## Plasmodium falciparum proRS – Proline--tRNA ligase

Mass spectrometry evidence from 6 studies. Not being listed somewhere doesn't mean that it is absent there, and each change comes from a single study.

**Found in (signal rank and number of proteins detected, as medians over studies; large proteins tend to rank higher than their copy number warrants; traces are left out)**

• asexual blood stage (Plasmodium falciparum with Homo sapiens); rank 400 of 5900 (1 study)
• cultured cells; rank 340 of 3800 (2 studies, 320 to 370)
• stage V gametocytes; rank 280 of 2300 (1 study)
• ookinetes; rank 250 of 1400 (1 study)
• gametocytes; rank 860 of 3300 (2 studies, 110 to 1600)